Homo sapiens Deoxyribonuclease TATDN1 (TATDN1) (entries 1 to 211 of 633)

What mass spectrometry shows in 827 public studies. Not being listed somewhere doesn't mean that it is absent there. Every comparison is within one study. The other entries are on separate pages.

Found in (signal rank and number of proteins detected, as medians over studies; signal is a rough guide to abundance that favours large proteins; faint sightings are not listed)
• MFM223 and MDA-MB-231 cells | #250 of 6900 (1 study)
• mammary xenograft tumor (Homo sapiens with Mus musculus) | #720 of 8100 (1 study)
• UM-UC-3 cells | #840 of 5200 (1 study)
• THP-1 macrophages (Homo sapiens with Vaccinia virus) | #990 of 7200 (1 study)
• MCF7 and T47D cells | #1000 of 7400 (1 study)
• RD cells (Homo sapiens with Enterovirus A71) | #620 of 2600 (1 study)
• 2-cell embryo | #970 of 6100 (1 study)
• cardiac organoids | #980 of 5200 (2 studies, 920 to 1000)
• JJN-3 cells | #1300 of 8400 (1 study)
• SW1463 cells | #1300 of 8600 (1 study)
• osteosarcoma cells | #1200 of 7100 (1 study)
• A549 cells (Homo sapiens with Simian adenovirus Y25 with Severe acute respiratory syndrome coronavirus 2) | #1200 of 6400 (1 study)
• sweat | #450 of 920 (2 studies, 440 to 460)
• KURAMOCHI cells | #1100 of 5100 (1 study)
• HT-29 cells | #1300 of 7100 (6 studies, 440 to 3600)
• DAOY cells | #1200 of 5900 (2 studies, 860 to 1500)
• germinal vesicle oocytes | #1200 of 6000 (1 study)
• soleus muscle | #1100 of 4700 (2 studies, 900 to 1300)
• right atrial appendage | #1000 of 3900 (1 study)
• BLM cells | #1400 of 7700 (1 study)
• Panc 10.05 cells | #1200 of 5500 (1 study)
• RC-K8 cells | #1500 of 7800 (1 study)
• synovial membrane | #1400 of 7000 (1 study)
• SaOS-2 cells | #1400 of 7000 (1 study)
• low-grade serous ovarian carcinoma cell lines | #1300 of 5500 (1 study)
• MEL202 R625G-DEG cells | #1600 of 7900 (1 study)
• Panc-1 cells | #1400 of 5900 (7 studies, 1000 to 2500)
• nasal mucosa | #1100 of 4000 (1 study)
• U2OS cells | #1300 of 5200 (18 studies, middle half 1200 to 1900)
• LP-1 cells | #1600 of 8100 (1 study)
• giant cell tumor of bone cells | #1500 of 7000 (1 study)
• SupT1 cells | #880 of 2300 (1 study)
• right atrium | #1300 of 5200 (2 studies, 1200 to 1500)
• SCC13 cells | #1200 of 4400 (1 study)
• HaCaT cells (Homo sapiens with Human alphaherpesvirus 1) | #1400 of 5800 (1 study)
• NCI-H1568 cells | #1600 of 7200 (1 study)
• mesangial cells | #1600 of 6800 (1 study)
• cancer cell lines | #1700 of 6900 (2 studies, 1500 to 1800)
• bone marrow plasma cells | #1400 of 4900 (2 studies, 1200 to 1600)
• red blood cells | #610 of 930 (1 study)
• NIH:OVCAR-3 cells | #1400 of 4900 (1 study)
• bone marrow mesenchymal stem cells | #1700 of 7100 (1 study)
• skeletal muscle fibers | #980 of 2300 (4 studies, 600 to 1500)
• OVSAHO cells | #1400 of 5000 (1 study)
• A1847 cells | #1400 of 4400 (1 study)
• left atrium | #1500 of 5300 (1 study)
• SK-MEL-147 cells | #1900 of 8000 (1 study)
• EBC-1 cells | #1500 of 5000 (2 studies, 1200 to 1800)
• A549-hACE2 cells (Homo sapiens with Severe acute respiratory syndrome coronavirus 2) | #1700 of 6700 (1 study)
• MCF-7 cells | #1400 of 4600 (31 studies, middle half 1200 to 1800)
• blood | #1200 of 3400 (1 study)
• colon cancer cells | #1700 of 6100 (1 study)
• A549-hACE2 cells | #1800 of 6700 (1 study)
• glioma stem cells | #2000 of 8500 (2 studies, 1400 to 2600)
• D283 Med cells | #2100 of 9600 (1 study)
• testis | #1700 of 5700 (1 study)
• Ewing sarcoma xenograft tumors (Homo sapiens with Mus musculus) | #1600 of 5600 (1 study)
• LS1034 cells | #2000 of 7900 (1 study)
• A673 cells | #1700 of 5900 (2 studies, 1200 to 2200)
• JeKo-1 cells | #1700 of 5500 (1 study)
• A375R cells | #1700 of 5600 (1 study)
• bronchoalveolar lavage fluid | #970 of 1900 (2 studies, 760 to 1200)
• OVCAR-3 cells | #2100 of 8700 (2 studies, 1400 to 2800)
• CD34+ hematopoietic stem/progenitor cells | #1900 of 7000 (1 study)
• patient-derived glioblastoma cells | #1400 of 4100 (1 study)
• SK-BR-3 cells | #1700 of 5600 (3 studies, 1300 to 2900)
• NCI-H660 cells | #2200 of 9500 (1 study)
• SNU-C5 cells (Homo sapiens with Escherichia coli) | #2200 of 9100 (1 study)
• heart left ventricle | #1700 of 5500 (3 studies, 1000 to 2400)
• anterior lens capsule | #1700 of 5500 (1 study)
• pancreatic cancer cell lines | #1400 of 3500 (1 study)
• 1321N1 cells | #2400 of 11000 (1 study)
• ME-1 cells | #1800 of 5800 (1 study)
• Capan-2 cells | #1400 of 3700 (2 studies, 1300 to 1500)
• THP-1 macrophages | #1700 of 5500 (6 studies, 790 to 3500)
• A549 cells (Homo sapiens with Influenza A virus) | #2000 of 7100 (4 studies, 1500 to 3000)
• KM12SM cells | #1900 of 6700 (1 study)
• HEL cells | #1700 of 5500 (1 study)
• oocytes | #1000 of 1900 (1 study)
• skeletal muscle | #1200 of 2700 (9 studies, middle half 1000 to 1700)
• PC-3 and PC-3M cells | #1200 of 2600 (1 study)
• ERα-CALUX cells | #1600 of 4700 (1 study)
• H441 cells | #2100 of 7700 (2 studies, 1800 to 2400)
• kidney tubular epithelial cells | #2300 of 9200 (1 study)
• PANC-1 and stellate cell co-culture | #1100 of 2200 (1 study)
• choroid plexus organoids | #1900 of 6300 (1 study)
• A549 cells | #1900 of 6300 (26 studies, middle half 1700 to 2300)
• mobilized peripheral blood CD34+ cells | #2200 of 8300 (1 study)
• SKM-1 cells | #1900 of 6000 (1 study)
• LNCaP AI cells | #2000 of 6700 (1 study)
• PC-3 cells | #1900 of 5800 (10 studies, middle half 1800 to 2000)
• OPM-2 cells | #2200 of 8100 (1 study)
• left ventricle | #1700 of 5000 (5 studies, 1300 to 1800)
• iPSC-derived neuronal cells | #2100 of 7600 (1 study)
• mammary epithelial and breast cancer cell lines | #1600 of 4300 (1 study)
• SNU-423 cells | #2000 of 6600 (1 study)
• cultured breast cell line | #2100 of 6900 (1 study)
• blastocyst | #1900 of 5800 (1 study)
• Huh7 cells (Homo sapiens with SARS coronavirus) | #2000 of 6500 (1 study)
• SNU-C5 cells | #2200 of 8000 (1 study)
• A549 cells (Homo sapiens with Influenza B virus) | #1800 of 5300 (1 study)
• skeletal muscle myotubes | #1400 of 3300 (1 study)
• pancreas | #1700 of 4500 (4 studies, 1200 to 4000)
• HaCaT cells | #1900 of 5800 (5 studies, 1300 to 2600)
• BT-549 cells | #1900 of 5900 (4 studies, 1000 to 2400)
• NLF cells | #1500 of 3600 (1 study)
• leukemic stem/progenitor cells | #2200 of 7800 (1 study)
• A431/CCKBR cells | #1500 of 3500 (1 study)
• Hep3B2.1-7 cells | #2000 of 6600 (1 study)
• pancreatic cancer cells | #2100 of 7000 (2 studies, 1500 to 2800)
• tear fluid | #1400 of 3100 (3 studies, 1300 to 1800)
• NCI-H1650 cells | #1500 of 3300 (1 study)
• A431 cells | #2300 of 7900 (3 studies, 1300 to 2300)
• K562 cells | #2100 of 6900 (17 studies, middle half 1800 to 2400)
• SK-N-BE(2) cells (Homo sapiens with Human alphaherpesvirus 3) | #1900 of 5600 (1 study)
• RERF-LC-KJ cells | #1500 of 3300 (1 study)
• 293T cells (Homo sapiens with Severe acute respiratory syndrome coronavirus 2) | #2200 of 7600 (1 study)
• LPS141 cells | #2100 of 6600 (1 study)
• 293T cells | #2200 of 7600 (1 study)
• RD cells | #2300 of 7700 (2 studies, 2200 to 2300)
• lymphoma cell lines | #2500 of 9100 (1 study)
• neural progenitor cells | #2200 of 7300 (3 studies, 1900 to 2900)
• fibroblasts (Homo sapiens with human cytomegalovirus) | #2100 of 6600 (1 study)
• prefrontal cortex | #2400 of 8500 (1 study)
• 143B cells | #1800 of 4500 (1 study)
• HCC1937 cells | #1700 of 4100 (1 study)
• embryoid bodies | #2200 of 7200 (1 study)
• osteoblasts | #2200 of 7100 (1 study)
• SH-SY5Y cells | #2300 of 7500 (12 studies, middle half 2000 to 2500)
• Caki-1 cells | #1200 of 2200 (1 study)
• exocrine pancreas parenchyma | #2000 of 5900 (1 study)
• NT2-D1 cells | #1800 of 4800 (1 study)
• Caco-2 cells | #1900 of 5200 (5 studies, 410 to 2700)
• BT-474 cells | #2000 of 5800 (4 studies, 1200 to 2300)
• MO3.13 cells | #1500 of 3200 (1 study)
• MCF10A cells | #2000 of 6000 (8 studies, middle half 1800 to 2700)
• NCI-H2030 cells | #2000 of 5600 (2 studies, 1600 to 2400)
• H1299 cells | #2300 of 7300 (3 studies, 1800 to 2500)
• cultured cancer cells | #2400 of 8300 (1 study)
• KBM-7 cells | #2300 of 7500 (1 study)
• Calu-3 cells (Homo sapiens with Severe acute respiratory syndrome coronavirus 2) | #2300 of 7400 (4 studies, 1900 to 2600)
• MCF7-TR cells | #1500 of 3100 (1 study)
• DLD-1 cells | #2200 of 6600 (5 studies, 1500 to 2900)
• RKO cells | #2300 of 7000 (5 studies, 2200 to 2900)
• A375 cells | #2100 of 6000 (12 studies, middle half 1800 to 2300)
• MOLM-13 cells | #2400 of 7600 (2 studies, 2300 to 2400)
• OCI-Ly1 cells | #2400 of 7900 (1 study)
• BT40 cells | #1800 of 4600 (1 study)
• PEO1 cells | #2200 of 6300 (1 study)
• skin organoid epidermis | #2300 of 7100 (1 study)
• HUVEC-CS cells | #2100 of 5900 (1 study)
• prostate cancer cells | #2500 of 8400 (2 studies, 1600 to 3400)
• HCCLM3 cells | #2100 of 5800 (1 study)
• dermal microvascular endothelial cells | #2200 of 6700 (2 studies, 1100 to 3400)
• HFFF-TERT fibroblasts (Homo sapiens with Human betaherpesvirus 5) | #2300 of 7000 (2 studies, 2200 to 2400)
• neural stem cells | #2500 of 8400 (2 studies, 2300 to 2700)
• T-REx-293 cells | #2600 of 8900 (1 study)
• NCH82 cells | #1400 of 2600 (1 study)
• OE33 cells | #1900 of 4600 (2 studies, 1600 to 2100)
• stratum corneum | #1600 of 3500 (1 study)
• NBL-S cells | #1700 of 3900 (1 study)
• BE(2)-C cells | #2000 of 5400 (2 studies, 930 to 3200)
• PSN1 cells | #2600 of 8900 (1 study)
• Caco-2 cells (Homo sapiens with Severe acute respiratory syndrome coronavirus 2) | #2000 of 5100 (4 studies, 1900 to 2700)
• HEK293T cells (Homo sapiens with Severe acute respiratory syndrome coronavirus 2) | #2000 of 5200 (1 study)
• naive T cells | #2000 of 5400 (1 study)
• urothelial cells (Homo sapiens with BK polyomavirus) | #2400 of 7500 (1 study)
• OVCAR-8 cells | #2200 of 6300 (2 studies, 1700 to 2700)
• induced pluripotent stem cells | #2400 of 7700 (15 studies, middle half 2000 to 3000)
• interventricular septum | #2100 of 5400 (1 study)
• mesenchymal stem cells | #2300 of 6900 (2 studies, 1900 to 2800)
• bladder cancer cell lines | #2000 of 4900 (1 study)
• Hs 766T cells | #1500 of 2700 (1 study)
• neuroblastoma cells | #1800 of 3800 (1 study)
• KMS-34 cells | #1900 of 4700 (1 study)
• cultured adipocytes | #2200 of 6000 (1 study)
• tumor | #2300 of 6200 (1 study)
• imBMEP-A cells | #1700 of 3500 (1 study)
• WPMY-1 cells | #1600 of 3100 (1 study)
• cervical squamous cell carcinoma cells | #2300 of 6300 (1 study)
• T47D cells | #2000 of 4800 (7 studies, 1100 to 2700)
• SUM159PT cells | #2100 of 5600 (5 studies, 1700 to 3000)
• double-positive cells | #2200 of 5800 (1 study)
• gastric cancer cell lines | #2500 of 7500 (1 study)
• NCI-H929 cells | #2600 of 8500 (1 study)
• hESC-derived organoids | #2400 of 7200 (1 study)
• AsPC-1 cells | #2100 of 5300 (2 studies)
• exocrine pancreas | #2200 of 5800 (2 studies, 2000 to 2300)
• ABC-1 cells | #1700 of 3300 (1 study)
• NCI-H1975 cells | #2600 of 7900 (1 study)
• SW480 cells | #2400 of 6900 (7 studies, 2100 to 3900)
• SW620 cells | #2400 of 6700 (4 studies, 1900 to 3500)
• liver spheroids | #2200 of 5900 (1 study)
• tumor-associated macrophages | #2000 of 4700 (2 studies, 1500 to 2500)
• THP-1 cells | #2100 of 5100 (13 studies, middle half 1700 to 3000)
• umbilical vein endothelial cells | #2300 of 5900 (2 studies, 1900 to 2700)
• BxPC-3 cells | #1400 of 2400 (1 study)
• colorectal cancer organoids | #2300 of 6200 (3 studies, 1400 to 2400)
• EA.hy926 cells | #2600 of 7900 (2 studies, 2200 to 3000)
• telencephalic organoids | #2300 of 5900 (1 study)
• kidney tubulointerstitium | #2400 of 6800 (1 study)
• BeWo b30 cells | #1700 of 3400 (1 study)
• THP-1 cells (Homo sapiens with Mycobacterium marinum) | #1600 of 3100 (1 study)
• head and neck squamous cell carcinoma tumor | #2900 of 9200 (1 study)
• A549 cells (Homo sapiens with Severe acute respiratory syndrome coronavirus 2) | #2000 of 4500 (3 studies, 1800 to 2500)
• HCT116 cells | #2300 of 6000 (25 studies, middle half 2000 to 2700)
• cancer-associated fibroblasts | #2400 of 6700 (2 studies, 2300 to 2600)
• SK-N-BE(2)-C cells | #2000 of 4700 (1 study)
• HT-1080 cells | #2000 of 4600 (4 studies, 1500 to 2300)
• OECM-1 cells | #2400 of 6700 (1 study)
• differentiated neural progenitor cells | #2300 of 5900 (1 study)